# Homo sapiens HEL-S-72p (Epididymis luminal protein 33)

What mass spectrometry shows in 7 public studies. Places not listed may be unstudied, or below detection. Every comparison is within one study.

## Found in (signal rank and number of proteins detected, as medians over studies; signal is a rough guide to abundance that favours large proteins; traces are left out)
• T2 cells; no. 4 of 4700 (1 study)
• coronary artery smooth muscle cells; no. 30 of 3600 (2 studies, 29 to 31)

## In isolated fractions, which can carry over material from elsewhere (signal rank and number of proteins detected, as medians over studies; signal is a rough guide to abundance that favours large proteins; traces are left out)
• monocyte-derived macrophages, cell surface; no. 31 of 890 (1 study)
• UL3 cells, acid-soluble proteins; no. 69 of 340 (1 study)

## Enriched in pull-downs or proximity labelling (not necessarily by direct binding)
• GFP-WDR34 wild type pull-down vs GFP alone — GFP-trap pull-downs from human RPE1 WDR34-knockout cells stably expressing GFP-tagged proteins, after DSP cross-linking — 2.2x (n=3)
• GFP-WDR34 wild type pull-down vs GFP alone — GFP-Trap pull-downs from human RPE1 WDR34 knockout cells stably expressing GFP-tagged proteins — 3.5x (n=2)